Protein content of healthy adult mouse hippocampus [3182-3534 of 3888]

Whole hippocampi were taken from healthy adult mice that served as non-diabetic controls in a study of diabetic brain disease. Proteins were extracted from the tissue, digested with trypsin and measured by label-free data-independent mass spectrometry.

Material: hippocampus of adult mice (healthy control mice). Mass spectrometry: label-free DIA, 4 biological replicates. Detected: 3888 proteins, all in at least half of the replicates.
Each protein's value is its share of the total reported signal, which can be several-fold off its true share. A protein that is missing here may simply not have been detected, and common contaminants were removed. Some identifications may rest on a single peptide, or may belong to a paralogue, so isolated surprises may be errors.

3182. Osbpl11/Osbpl10, Oxysterol-binding protein-related protein 11 [Q8CI95]  16 ppm
3183. Nid2, Nidogen-2 [O88322]  16 ppm
3184. Jph3, Junctophilin-3 [Q9ET77]  16 ppm
3185. Adgrb2, Adhesion G protein-coupled receptor B2 [Q8CGM1]  16 ppm
3186. Phaf1, Phagosome assembly factor 1 [Q922R1]  16 ppm
3187. Trip12, E3 ubiquitin-protein ligase TRIP12 [G5E870]  16 ppm
3188. Sh2b1, SH2B adapter protein 1 [Q91ZM2]  16 ppm
3189. Mta1/Mta3, Metastasis-associated protein MTA1 [Q8K4B0]  16 ppm
3190. Supt5h, Transcription elongation factor SPT5 [O55201]  16 ppm
3191. Arfgef1, Brefeldin A-inhibited guanine nucleotide-exchange protein 1 [G3X9K3]  16 ppm
3192. Lpcat1, Lysophosphatidylcholine acyltransferase 1 [Q1HAQ0]  16 ppm
3193. Apip, Methylthioribulose-1-phosphate dehydratase [Q9WVQ5]  16 ppm
3194. Ankmy2, Ankyrin repeat and MYND domain-containing protein 2 [Q3TPE9]  16 ppm
3195. Adcy2, Adenylate cyclase type 2 [Q80TL1]  16 ppm
3196. Ctsf, Cathepsin F [Q9R013]  16 ppm
3197. Stambp, STAM-binding protein [Q9CQ26]  16 ppm
3198. Rbbp7, Histone-binding protein RBBP7 [Q60973]  16 ppm
3199. Srsf5, Serine/arginine-rich splicing factor 5 [O35326]  16 ppm
3200. Lamp2, Lysosome-associated membrane glycoprotein 2 [P17047]  16 ppm
3201. Tektl1, Tektin-like protein 1 [Q9D4K7]  16 ppm, detected in 3 of 4
3202. Pkn1, Serine/threonine-protein kinase N1 [P70268]  16 ppm
3203. Flnb, Filamin-B [Q80X90]  16 ppm
3204. Rmdn3, Regulator of microtubule dynamics protein 3 [Q3UJU9]  16 ppm
3205. Vps8, Vacuolar protein sorting-associated protein 8 homolog [Q0P5W1]  16 ppm
3206. Cspg4, Chondroitin sulfate proteoglycan 4 [Q8VHY0]  16 ppm
3207. Plcl1, Inactive phospholipase C-like protein 1 [Q3USB7]  15 ppm
3208. CISD2, CDGSH iron-sulfur domain-containing protein 2 [Q8N5K1]  15 ppm
3209. Dmd, Dystrophin [P11531]  15 ppm
3210. Ddx46, Probable ATP-dependent RNA helicase DDX46 [Q569Z5]  15 ppm
3211. Tma7, Translation machinery-associated protein 7 [Q8K003]  15 ppm
3212. Mug1, Murinoglobulin-1 [P28665]  15 ppm
3213. Smcr8, Guanine nucleotide exchange protein SMCR8 [Q3UMB5]  15 ppm
3214. Uqcc1, Ubiquinol-cytochrome c reductase complex assembly factor 1 [Q9CWU6]  15 ppm
3215. Hmgcs2, Hydroxymethylglutaryl-CoA synthase, mitochondrial [P54869]  15 ppm
3216. Selenoo, Protein adenylyltransferase SelO, mitochondrial [Q9DBC0]  15 ppm
3217. Trappc11, Trafficking protein particle complex subunit 11 [B2RXC1]  15 ppm
3218. Hint3, Adenosine 5'-monophosphoramidase HINT3 [Q9CPS6]  15 ppm
3219. Fbxo21, F-box only protein 21 [Q8VDH1]  15 ppm
3220. Srp14, Signal recognition particle 14 kDa protein [P16254]  15 ppm
3221. Eps15, Epidermal growth factor receptor substrate 15 [P42567]  15 ppm
3222. Brinp2, BMP/retinoic acid-inducible neural-specific protein 2 [Q6DFY8]  15 ppm
3223. Dnajb4, DnaJ homolog subfamily B member 4 [Q9D832]  15 ppm
3224. Sh2d5, SH2 domain-containing protein 5 [Q8JZW5]  15 ppm
3225. Ahsg, Alpha-2-HS-glycoprotein [P29699]  15 ppm
3226. Slc4a3, Anion exchange protein 3 [P16283]  15 ppm
3227. Usp10, Ubiquitin carboxyl-terminal hydrolase 10 [P52479]  15 ppm
3228. Dtd2, D-aminoacyl-tRNA deacylase 2 [Q8BHA3]  15 ppm
3229. Pigk, GPI-anchor transamidase [Q9CXY9]  15 ppm
3230. RPS6KA, Ribosomal protein S6 kinase 2 alpha [P18652]  15 ppm
3231. Tomm7, Mitochondrial import receptor subunit TOM7 homolog [Q9D173]  15 ppm
3232. Cul4a, Cullin-4A [Q3TCH7]  15 ppm
3233. Phospho1, Phosphoethanolamine/phosphocholine phosphatase [Q8R2H9]  15 ppm, detected in 3 of 4
3234. Wdr45, WD repeat domain phosphoinositide-interacting protein 4 [Q91VM3]  15 ppm
3235. Arln, Sarcoplasmic/endoplasmic reticulum calcium ATPase regulator ARLN [Q99M08]  15 ppm
3236. Fam131b, Protein FAM131B [Q3TY60]  15 ppm
3237. Ndufaf4, NADH dehydrogenase [ubiquinone] 1 alpha subcomplex assembly factor 4 [Q9D1H6]  15 ppm
3238. Rem2, GTP-binding protein REM 2 [Q8VEL9]  15 ppm
3239. STT3A, Dolichyl-diphosphooligosaccharide--protein glycosyltransferase subunit STT3A [P46977]  15 ppm
3240. Tenm4, Teneurin-4 [Q3UHK6]  15 ppm
3241. Adap2, Arf-GAP with dual PH domain-containing protein 2 [Q8R2V5]  15 ppm
3242. Kpna4, Importin subunit alpha-3 [O35343]  15 ppm
3243. Cacnb3, Voltage-dependent L-type calcium channel subunit beta-3 [P54285]  15 ppm
3244. Ddc, Aromatic-L-amino-acid decarboxylase [O88533]  15 ppm
3245. Thtpa, Thiamine-triphosphatase [Q8JZL3]  15 ppm
3246. Atg5, Autophagy protein 5 [Q99J83]  15 ppm
3247. Ccdc51, Mitochondrial potassium channel [Q3URS9]  15 ppm
3248. Golga2, Golgin subfamily A member 2 [Q921M4]  15 ppm
3249. H2bc26/H2bu2, Histone H2B type 3-B [Q8CGP0]  15 ppm
3250. Cluh, Clustered mitochondria protein homolog [Q5SW19]  15 ppm
3251. Nid1, Nidogen-1 [P10493]  15 ppm
3252. Gstk1, Glutathione S-transferase kappa 1 [Q9DCM2]  15 ppm
3253. Mrpl49, Large ribosomal subunit protein mL49 [Q9CQ40]  15 ppm
3254. Ptprn, Receptor-type tyrosine-protein phosphatase-like N [Q60673]  15 ppm
3255. Ostf1, Osteoclast-stimulating factor 1 [Q62422]  15 ppm
3256. Rbp1, Retinol-binding protein 1 [Q00915]  15 ppm
3257. Exoc6, Exocyst complex component 6 [Q8R313]  15 ppm
3258. Pex14, Peroxisomal membrane protein PEX14 [Q9R0A0]  15 ppm
3259. Sart3, Spliceosome associated factor 3, U4/U6 recycling protein [Q9JLI8]  15 ppm
3260. Grk3, G protein-coupled receptor kinase 3 [Q3UYH7]  15 ppm
3261. Sorcs3, VPS10 domain-containing receptor SorCS3 [Q8VI51]  15 ppm
3262. Sh3kbp1, SH3 domain-containing kinase-binding protein 1 [Q8R550]  15 ppm
3263. Dhx30, ATP-dependent RNA helicase DHX30 [Q99PU8]  15 ppm
3264. Tpm2, Tropomyosin beta chain [P58774]  15 ppm
3265. Poldip2, Polymerase delta-interacting protein 2 [Q91VA6]  15 ppm
3266. Dnajc19, Mitochondrial import inner membrane translocase subunit TIM14 [Q9CQV7]  15 ppm
3267. Ptbp1, Polypyrimidine tract-binding protein 1 [P17225]  15 ppm
3268. Arfgap2, ADP-ribosylation factor GTPase-activating protein 2 [Q99K28]  15 ppm
3269. Aqp1, Aquaporin-1 [Q02013]  15 ppm
3270. Vps36, Vacuolar protein-sorting-associated protein 36 [Q91XD6]  15 ppm
3271. Brinp1, BMP/retinoic acid-inducible neural-specific protein 1 [Q920P3]  14 ppm
3272. Cpne5, Copine-5 [Q8JZW4]  14 ppm
3273. Anp32e, Acidic leucine-rich nuclear phosphoprotein 32 family member E [P97822]  14 ppm
3274. Fn3k, Fructosamine-3-kinase [Q9ER35]  14 ppm
3275. Chid1, Chitinase domain-containing protein 1 [Q922Q9]  14 ppm
3276. Zfand2b, AN1-type zinc finger protein 2B [Q91X58]  14 ppm
3277. Rab24, Ras-related protein Rab-24 [P35290]  14 ppm
3278. Eif4ebp2, Eukaryotic translation initiation factor 4E-binding protein 2 [P70445]  14 ppm
3279. Rars2, Probable arginine--tRNA ligase, mitochondrial [Q3U186]  14 ppm
3280. Mark4, MAP/microtubule affinity-regulating kinase 4 [Q8CIP4]  14 ppm
3281. Ptp4a1, Protein tyrosine phosphatase type IVA 1 [Q63739]  14 ppm
3282. Qrsl1, Glutamyl-tRNA(Gln) amidotransferase subunit A, mitochondrial [Q9CZN8]  14 ppm
3283. Tsc2, Tuberin [Q61037]  14 ppm
3284. Ntng2, Netrin-G2 [Q8R4F1]  14 ppm
3285. S100a1, Protein S100-A1 [P56565]  14 ppm
3286. Umps, Uridine 5'-monophosphate synthase [P13439]  14 ppm
3287. Arhgef12, Rho guanine nucleotide exchange factor 12 [Q8R4H2]  14 ppm
3288. Cpt2, Carnitine O-palmitoyltransferase 2, mitochondrial [P52825]  14 ppm
3289. Nqo1, NAD(P)H dehydrogenase [quinone] 1 [Q64669]  14 ppm
3290. Odr4, Protein odr-4 homolog [Q4PJX1]  14 ppm
3291. Csk, Tyrosine-protein kinase CSK [P41241]  14 ppm
3292. Slc9a7, Sodium/hydrogen exchanger 7 [Q8BLV3]  14 ppm
3293. Spock2, Testican-2 [Q9ER58]  14 ppm
3294. Slc7a2, Cationic amino acid transporter 2 [P18581]  14 ppm
3295. Akap7, A-kinase anchor protein 7 isoform alpha [O55074]  14 ppm
3296. Sbds, Ribosome maturation protein SBDS [P70122]  14 ppm
3297. Spcs1, Signal peptidase complex subunit 1 [Q9D958]  14 ppm
3298. Slc20a1, Sodium-dependent phosphate transporter 1 [Q61609]  14 ppm
3299. Rp2, Protein XRP2 [Q9EPK2]  14 ppm
3300. Ttc19, Tetratricopeptide repeat protein 19, mitochondrial [Q8CC21]  14 ppm
3301. Vps11, Vacuolar protein sorting-associated protein 11 homolog [Q91W86]  14 ppm
3302. Elp2, Elongator complex protein 2 [Q91WG4]  14 ppm
3303. Pelp1, Proline-, glutamic acid- and leucine-rich protein 1 [Q9DBD5]  14 ppm
3304. Gmppa, Mannose-1-phosphate guanylyltransferase regulatory subunit alpha [Q922H4]  14 ppm
3305. Map9, Microtubule-associated protein 9 [Q3TRR0]  14 ppm
3306. Coa7, Cytochrome c oxidase assembly factor 7 [Q921H9]  14 ppm
3307. Gcat, 2-amino-3-ketobutyrate coenzyme A ligase, mitochondrial [O88986]  14 ppm
3308. Seh1l, Nucleoporin SEH1 [Q8R2U0]  14 ppm
3309. Txn2, Thioredoxin, mitochondrial [P97493]  14 ppm
3310. Ubxn7, UBX domain-containing protein 7 [Q6P5G6]  14 ppm, detected in 3 of 4
3311. Nudt9, ADP-ribose pyrophosphatase, mitochondrial [Q8BVU5]  14 ppm
3312. Cadps2, Calcium-dependent secretion activator 2 [Q8BYR5]  14 ppm
3313. Lmtk3, Serine/threonine-protein kinase LMTK3 [Q5XJV6]  14 ppm
3314. Fmn2, Formin-2 [Q9JL04]  14 ppm
3315. Cyp2d11, Cytochrome P450 2D11 [P24457]  14 ppm
3316. ATG16L1, Autophagy-related protein 16-1 [Q676U5]  14 ppm
3317. Gid8, Glucose-induced degradation protein 8 homolog [Q9D7M1]  14 ppm
3318. Wnk1, Serine/threonine-protein kinase WNK1 [P83741]  14 ppm
3319. CLIC1, Chloride intracellular channel protein 1 [O00299]  14 ppm
3320. Pacs2, Phosphofurin acidic cluster sorting protein 2 [Q3V3Q7]  14 ppm
3321. Coq5, 2-methoxy-6-polyprenyl-1,4-benzoquinol methylase, mitochondrial [Q9CXI0]  14 ppm
3322. Arhgap21, Rho GTPase-activating protein 21 [Q6DFV3]  14 ppm
3323. Fto, Alpha-ketoglutarate-dependent dioxygenase FTO [Q8BGW1]  14 ppm
3324. Nup62, Nuclear pore glycoprotein p62 [Q63850]  14 ppm
3325. Mlc1, Membrane protein MLC1 [Q8VHK5]  14 ppm
3326. Nsg2, Neuronal vesicle trafficking-associated protein 2 [P47759]  14 ppm
3327. Mta2, Metastasis-associated protein MTA2 [Q9R190]  14 ppm
3328. Rbfox3, RNA binding protein fox-1 homolog 3 [Q8BIF2]  14 ppm
3329. Slc30a1, Proton-coupled zinc antiporter SLC30A1 [Q60738]  14 ppm
3330. Naaa, N-acylethanolamine-hydrolyzing acid amidase [Q9D7V9]  14 ppm
3331. Fgb, Fibrinogen beta chain [Q8K0E8]  13 ppm
3332. Tex10, Testis-expressed protein 10 [Q3URQ0]  13 ppm
3333. Prkab2, 5'-AMP-activated protein kinase subunit beta-2 [Q6PAM0]  13 ppm
3334. Pank4, 4'-phosphopantetheine phosphatase [Q80YV4]  13 ppm
3335. Ptprg, Receptor-type tyrosine-protein phosphatase gamma [Q05909]  13 ppm
3336. Trhde, Thyrotropin-releasing hormone-degrading ectoenzyme [Q8K093]  13 ppm
3337. Zfyve1, Zinc finger FYVE domain-containing protein 1 [Q810J8]  13 ppm
3338. Gsdme, Gasdermin-E [Q9Z2D3]  13 ppm
3339. Hax1, HCLS1-associated protein X-1 [O35387]  13 ppm
3340. Eef1e1, Eukaryotic translation elongation factor 1 epsilon-1 [Q9D1M4]  13 ppm
3341. Cox17, Cytochrome c oxidase copper chaperone [P56394]  13 ppm
3342. Smu1, WD40 repeat-containing protein SMU1 [Q3UKJ7]  13 ppm
3343. Commd3, COMM domain-containing protein 3 [Q63829]  13 ppm
3344. Arl15, ADP-ribosylation factor-like protein 15 [Q8BGR6]  13 ppm
3345. Tmem163, Transmembrane protein 163 [Q8C996]  13 ppm
3346. Echdc2, Enoyl-CoA hydratase domain-containing protein 2, mitochondrial [Q3TLP5]  13 ppm
3347. Igsf9b, Protein turtle homolog B [E9PZ19]  13 ppm
3348. Myl9, Myosin regulatory light polypeptide 9 [Q9CQ19]  13 ppm
3349. Grip1, Glutamate receptor-interacting protein 1 [Q925T6]  13 ppm
3350. Ablim3, Actin-binding LIM protein 3 [Q69ZX8]  13 ppm
3351. Ralb, Ras-related protein Ral-B [Q9JIW9]  13 ppm
3352. Fbxl15, F-box/LRR-repeat protein 15 [Q91W61]  13 ppm
3353. Lmbrd2, G-protein coupled receptor-associated protein LMBRD2 [Q8C561]  13 ppm
3354. Rbsn, Rabenosyn-5 [Q80Y56]  13 ppm
3355. Lgmn, Legumain [O89017]  13 ppm
3356. Fdx1, Adrenodoxin, mitochondrial [P46656]  13 ppm
3357. Plppr3, Phospholipid phosphatase-related protein type 3 [Q7TPB0]  13 ppm
3358. Mettl26, Methyltransferase-like 26 [Q9DCS2]  13 ppm
3359. Csnk1d, Casein kinase I isoform delta [Q9DC28]  13 ppm
3360. Fga, Fibrinogen alpha chain [E9PV24]  13 ppm
3361. Znf428, Zinc finger protein 428 [Q8C1M2]  13 ppm
3362. Ovca2, Esterase OVCA2 [Q9D7E3]  13 ppm
3363. Mrps2, Small ribosomal subunit protein uS2m [Q924T2]  13 ppm
3364. Abcf3, ATP-binding cassette sub-family F member 3 [Q8K268]  13 ppm
3365. Myo1c, Unconventional myosin-Ic [Q9WTI7]  13 ppm
3366. Agrn, Agrin [A2ASQ1]  13 ppm
3367. Limch1, LIM and calponin homology domains-containing protein 1 [Q3UH68]  13 ppm
3368. Acin1, Apoptotic chromatin condensation inducer in the nucleus [Q9JIX8]  13 ppm
3369. Golt1b, Vesicle transport protein GOT1B [Q9CR60]  13 ppm
3370. Spryd4, SPRY domain-containing protein 4 [Q91WK1]  13 ppm
3371. Fxn, Frataxin, mitochondrial [O35943]  13 ppm
3372. Ech1, Delta(3,5)-Delta(2,4)-dienoyl-CoA isomerase, mitochondrial [O35459]  13 ppm
3373. Haghl, Hydroxyacylglutathione hydrolase-like protein [Q9DB32]  13 ppm
3374. Dpcd, Protein DPCD [Q8BPA8]  13 ppm
3375. Hemk2, Methyltransferase HEMK2 [Q6SKR2]  13 ppm
3376. Clpb, Mitochondrial disaggregase [Q60649]  13 ppm
3377. Bag5, BAG family molecular chaperone regulator 5 [Q8CI32]  13 ppm
3378. Tbce, Tubulin-specific chaperone E [Q8CIV8]  13 ppm
3379. Inf2, Inverted formin-2 [Q0GNC1]  12 ppm
3380. Rilpl1, RILP-like protein 1 [Q9JJC6]  12 ppm
3381. Snx24, Sorting nexin-24 [Q9CRB0]  12 ppm
3382. Vps18, Vacuolar protein sorting-associated protein 18 homolog [Q8R307]  12 ppm
3383. Cdc42ep4, Cdc42 effector protein 4 [Q9JM96]  12 ppm
3384. Gamt, Guanidinoacetate N-methyltransferase [O35969]  12 ppm
3385. Rprd1b, Regulation of nuclear pre-mRNA domain-containing protein 1B [Q9CSU0]  12 ppm
3386. Mrps9, Small ribosomal subunit protein uS9m [Q9D7N3]  12 ppm
3387. Mrpl22, Large ribosomal subunit protein uL22m [Q8BU88]  12 ppm, detected in 3 of 4
3388. Nanp, N-acylneuraminate-9-phosphatase [Q9CPT3]  12 ppm
3389. Lsm6, U6 snRNA-associated Sm-like protein LSm6 [P62313]  12 ppm
3390. Arvcf, Splicing regulator ARVCF [P98203]  12 ppm
3391. Dgkd, Diacylglycerol kinase delta [E9PUQ8]  12 ppm
3392. Fxr1, RNA-binding protein FXR1 [Q5XI81]  12 ppm
3393. Commd9, COMM domain-containing protein 9 [Q8K2Q0]  12 ppm
3394. TESC, Calcineurin B homologous protein 3 [Q96BS2]  12 ppm, detected in 3 of 4
3395. Fip1l1, Pre-mRNA 3'-end-processing factor FIP1 [Q9D824]  12 ppm
3396. Trpv2, Transient receptor potential cation channel subfamily V member 2 [Q9WTR1]  12 ppm
3397. Lrrc20, Leucine-rich repeat-containing protein 20 [Q8CI70]  12 ppm
3398. Adgrg1, Adhesion G-protein coupled receptor G1 [Q8K209]  12 ppm
3399. Wdr81, WD repeat-containing protein 81 [Q5ND34]  12 ppm
3400. Ppp1r13b, Apoptosis-stimulating of p53 protein 1 [Q62415]  12 ppm
3401. Ppp2r2c, Serine/threonine-protein phosphatase 2A 55 kDa regulatory subunit B gamma isoform [Q8BG02]  12 ppm
3402. Plch1, 1-phosphatidylinositol 4,5-bisphosphate phosphodiesterase eta-1 [Q4KWH5]  12 ppm
3403. Parva, Alpha-parvin [Q9EPC1]  12 ppm
3404. Ptpmt1, Phosphatidylglycerophosphatase and protein-tyrosine phosphatase 1 [Q66GT5]  12 ppm
3405. Arhgap26, Rho GTPase-activating protein 26 [Q6ZQ82]  12 ppm
3406. Mvk, Mevalonate kinase [Q9R008]  12 ppm
3407. Pnn, Pinin [O35691]  12 ppm
3408. Pex11b, Peroxisomal membrane protein 11B [Q9Z210]  12 ppm
3409. Fcsk, L-fucose kinase [Q7TMC8]  12 ppm
3410. Ace, Angiotensin-converting enzyme [P09470]  12 ppm
3411. Rabggtb, Geranylgeranyl transferase type-2 subunit beta [P53612]  12 ppm
3412. Gabra5, Gamma-aminobutyric acid receptor subunit alpha-5 [Q8BHJ7]  12 ppm
3413. Bag4, BAG family molecular chaperone regulator 4 [Q8CI61]  12 ppm
3414. Dap3, Small ribosomal subunit protein mS29 [Q9ER88]  12 ppm
3415. Cpsf6, Cleavage and polyadenylation specificity factor subunit 6 [Q6NVF9]  12 ppm
3416. Zzef1, Zinc finger ZZ-type and EF-hand domain-containing protein 1 [Q5SSH7]  12 ppm
3417. Rmdn1, Regulator of microtubule dynamics protein 1 [Q9DCV4]  12 ppm
3418. Cavin1, Caveolae-associated protein 1 [O54724]  12 ppm
3419. Chn1, N-chimaerin [Q91V57]  12 ppm
3420. Fdx2, Ferredoxin-2, mitochondrial [Q9CPW2]  12 ppm
3421. Ube4a, Ubiquitin conjugation factor E4 A [E9Q735]  12 ppm
3422. Ggact, Gamma-glutamylaminecyclotransferase [Q923B0]  12 ppm
3423. Asphd2, Aspartate beta-hydroxylase domain-containing protein 2 [Q80VP9]  12 ppm
3424. Mcur1, Mitochondrial calcium uniporter regulator 1 [Q9CXD6]  12 ppm
3425. Sugp2, SURP and G-patch domain-containing protein 2 [Q8CH09]  12 ppm
3426. Endog, Endonuclease G, mitochondrial [O08600]  12 ppm
3427. Fam177a1, Protein FAM177A1 [Q8BR63]  12 ppm
3428. Dnajb11, DnaJ homolog subfamily B member 11 [Q99KV1]  12 ppm
3429. Uba6, Ubiquitin-like modifier-activating enzyme 6 [Q8C7R4]  12 ppm
3430. Tcp11l1, T-complex protein 11-like protein 1 [Q8BTG3]  12 ppm
3431. Rftn1, Raftlin [Q6A0D4]  12 ppm
3432. Pgam2, Phosphoglycerate mutase 2 [O70250]  12 ppm
3433. Daam2, Disheveled-associated activator of morphogenesis 2 [Q80U19]  12 ppm
3434. C2cd4c, C2 calcium-dependent domain-containing protein 4C [Q5HZI2]  12 ppm
3435. Acsl4, Long-chain-fatty-acid--CoA ligase 4 [Q9QUJ7]  12 ppm
3436. Slc12a9, Solute carrier family 12 member 9 [Q99MR3]  12 ppm
3437. Washc4, WASH complex subunit 4 [Q3UMB9]  12 ppm
3438. Nploc4, Nuclear protein localization protein 4 homolog [P60670]  11 ppm
3439. Erlec1, Endoplasmic reticulum lectin 1 [Q8VEH8]  11 ppm
3440. Sestd1, SEC14 domain and spectrin repeat-containing protein 1 [Q80UK0]  11 ppm
3441. Cnih3, Protein cornichon homolog 3 [Q6ZWS4]  11 ppm
3442. Wdr45b, WD repeat domain phosphoinositide-interacting protein 3 [Q9CR39]  11 ppm
3443. Disp2, Protein dispatched homolog 2 [Q8CIP5]  11 ppm
3444. Prkag1, 5'-AMP-activated protein kinase subunit gamma-1 [O54950]  11 ppm
3445. Nrbp1, Nuclear receptor-binding protein [Q99J45]  11 ppm
3446. Ctnnbl1, Beta-catenin-like protein 1 [Q9CWL8]  11 ppm
3447. Acp6, Lysophosphatidic acid phosphatase type 6 [Q8BP40]  11 ppm
3448. Xpo5, Exportin-5 [Q924C1]  11 ppm
3449. Ngly1, Peptide-N(4)-(N-acetyl-beta-glucosaminyl)asparagine amidase [Q9JI78]  11 ppm
3450. Cert1, Ceramide transfer protein [Q9EQG9]  11 ppm
3451. Fbll1, RNA 2'-O-methyltransferase FBLL1 [Q80WS3]  11 ppm
3452. Chmp7, Charged multivesicular body protein 7 [Q8R1T1]  11 ppm
3453. Tkfc, Triokinase/FMN cyclase [Q8VC30]  11 ppm
3454. Rfk, Riboflavin kinase [Q8CFV9]  11 ppm
3455. Oxsm, 3-oxoacyl-[acyl-carrier-protein] synthase, mitochondrial [Q9D404]  11 ppm
3456. Sncg, Gamma-synuclein [Q9Z0F7]  11 ppm
3457. Esyt1, Extended synaptotagmin-1 [Q3U7R1]  11 ppm
3458. Crot, Peroxisomal carnitine O-octanoyltransferase [Q9DC50]  11 ppm
3459. Prpf31, U4/U6 small nuclear ribonucleoprotein Prp31 [Q8CCF0]  11 ppm
3460. Brcc3, Lys-63-specific deubiquitinase BRCC36 [P46737]  11 ppm
3461. Lrrc8c, Volume-regulated anion channel subunit LRRC8C [Q8R502]  11 ppm, detected in 3 of 4
3462. Cdkl5, Cyclin-dependent kinase-like 5 [Q3UTQ8]  11 ppm
3463. Mybbp1a, Myb-binding protein 1A [Q7TPV4]  11 ppm
3464. Arl2, ADP-ribosylation factor-like protein 2 [Q9D0J4]  11 ppm
3465. Ndufaf7, Protein arginine methyltransferase NDUFAF7, mitochondrial [Q9CWG8]  11 ppm
3466. Dag1, Dystroglycan 1 [Q62165]  11 ppm
3467. Igkc, Immunoglobulin kappa constant [P01837]  11 ppm
3468. Mrpl53, Large ribosomal subunit protein mL53 [Q9D1H8]  11 ppm
3469. Mrps22, Small ribosomal subunit protein mS22 [Q9CXW2]  11 ppm
3470. Plxnb2, Plexin-B2 [B2RXS4]  11 ppm
3471. Mpv17, Mitochondrial inner membrane protein Mpv17 [P19258]  11 ppm
3472. Bckdhb, 2-oxoisovalerate dehydrogenase subunit beta, mitochondrial [Q6P3A8]  11 ppm
3473. Igbp1, Immunoglobulin-binding protein 1 [Q61249]  11 ppm
3474. Mast1, Microtubule-associated serine/threonine-protein kinase 1 [Q9R1L5]  11 ppm
3475. Abhd17c/Abhd17a, Alpha/beta hydrolase domain-containing protein 17C [Q8VCV1]  11 ppm
3476. Ndufaf5, Arginine-hydroxylase NDUFAF5, mitochondrial [A2APY7]  11 ppm
3477. Cpt1a, Carnitine O-palmitoyltransferase 1, liver isoform [P97742]  11 ppm
3478. Cmip, C-Maf-inducing protein [Q9D486]  11 ppm
3479. Unc5a, Netrin receptor UNC5A [Q8K1S4]  11 ppm
3480. Gmds, GDP-mannose 4,6 dehydratase [Q8K0C9]  11 ppm
3481. Ap3b1, AP-3 complex subunit beta-1 [Q9Z1T1]  11 ppm
3482. G3bp1, Ras GTPase-activating protein-binding protein 1 [P97855]  11 ppm
3483. Sel1l, Protein sel-1 homolog 1 [Q9Z2G6]  11 ppm
3484. Fntb, Protein farnesyltransferase subunit beta [Q8K2I1]  11 ppm
3485. Gys1, Glycogen [starch] synthase, muscle [Q9Z1E4]  11 ppm
3486. Tars2, Threonine--tRNA ligase, mitochondrial [Q3UQ84]  11 ppm
3487. Folh1, Glutamate carboxypeptidase 2 [O35409]  11 ppm
3488. Rgs12, Regulator of G-protein signaling 12 [Q8CGE9]  11 ppm
3489. Atxn2, Ataxin-2 [O70305]  11 ppm
3490. Ptprj, Receptor-type tyrosine-protein phosphatase eta [Q64455]  11 ppm
3491. Cab39l, Calcium-binding protein 39-like [Q9DB16]  11 ppm
3492. Ehd4, EH domain-containing protein 4 [Q9EQP2]  10 ppm
3493. Pip4p1, Type 1 phosphatidylinositol 4,5-bisphosphate 4-phosphatase [Q3TWL2]  10 ppm
3494. Vps35l, VPS35 endosomal protein-sorting factor-like [Q8BWQ6]  10 ppm
3495. Lamtor3, Ragulator complex protein LAMTOR3 [O88653]  10 ppm
3496. Ncoa1, Nuclear receptor coactivator 1 [P70365]  10 ppm
3497. Rgs17, Regulator of G-protein signaling 17 [Q9QZB0]  10 ppm
3498. Fibp, Acidic fibroblast growth factor intracellular-binding protein [Q9JI19]  10 ppm
3499. Vamp4, Vesicle-associated membrane protein 4 [O70480]  10 ppm
3500. LBH, Protein LBH [Q53QV2]  10 ppm, detected in 3 of 4
3501. Pir, Pirin [Q9D711]  10 ppm
3502. Mrps26, Small ribosomal subunit protein mS26 [Q80ZS3]  10 ppm
3503. DNAJC3, DnaJ homolog subfamily C member 3 [Q13217]  10 ppm, detected in 3 of 4
3504. Abcb8, Mitochondrial potassium channel ATP-binding subunit [Q9CXJ4]  10 ppm
3505. Adck1, AarF domain-containing protein kinase 1 [Q9D0L4]  10 ppm
3506. Tmcc2, Transmembrane and coiled-coil domains protein 2 [Q80W04]  10 ppm
3507. Clip3, CAP-Gly domain-containing linker protein 3 [B9EHT4]  10 ppm
3508. Slc39a10, Zinc transporter ZIP10 [Q6P5F6]  10 ppm
3509. Dtx3, Probable E3 ubiquitin-protein ligase DTX3 [Q80V91]  10 ppm
3510. Cnpy3, Protein canopy homolog 3 [Q9DAU1]  10 ppm
3511. Hp, Haptoglobin [Q61646]  10 ppm
3512. Fbln5, Fibulin-5 [Q9WVH9]  10 ppm
3513. Cdh11, Cadherin-11 [P55288]  10 ppm
3514. Grk6/Grk5, G protein-coupled receptor kinase 6 [O70293]  10 ppm
3515. Cp, Ceruloplasmin [Q61147]  10 ppm
3516. Mtmr9, Myotubularin-related protein 9 [Q9Z2D0]  10 ppm
3517. Bmpr2, Bone morphogenetic protein receptor type-2 [O35607]  10 ppm
3518. Sar1a, Small COPII coat GTPase SAR1A [P36536]  10 ppm
3519. Wdr41, WD repeat-containing protein 41 [Q3UDP0]  10 ppm, detected in 3 of 4
3520. Fdxr, NADPH:adrenodoxin oxidoreductase, mitochondrial [Q61578]  10 ppm
3521. Gjb6, Gap junction beta-6 protein [P70689]  10 ppm
3522. Arhgef25, Rho guanine nucleotide exchange factor 25 [Q9CWR0]  10 ppm
3523. Tsc1, Hamartin [Q9EP53]  10 ppm
3524. Ralgapa1, Ral GTPase-activating protein subunit alpha-1 [Q6GYP7]  10 ppm
3525. Pomgnt2, Protein O-linked-mannose beta-1,4-N-acetylglucosaminyltransferase 2 [Q8BW41]  10 ppm
3526. Spg7, Mitochondrial inner membrane m-AAA protease component paraplegin [Q3ULF4]  10 ppm
3527. Polr2i, DNA-directed RNA polymerase II subunit RPB9 [P60898]  10 ppm, detected in 3 of 4
3528. Naa25, N-alpha-acetyltransferase 25, NatB auxiliary subunit [Q8BWZ3]  9.9 ppm
3529. Snx32, Sorting nexin-32 [Q80ZJ7]  9.9 ppm
3530. Plrg1, Pleiotropic regulator 1 [Q922V4]  9.9 ppm
3531. Mprip, Myosin phosphatase Rho-interacting protein [P97434]  9.9 ppm
3532. Poldip3, Polymerase delta-interacting protein 3 [Q8BG81]  9.9 ppm
3533. Eif5b, Eukaryotic translation initiation factor 5B [Q05D44]  9.9 ppm
3534. Cfap36, Cilia- and flagella-associated protein 36 [Q8C6E0]  9.8 ppm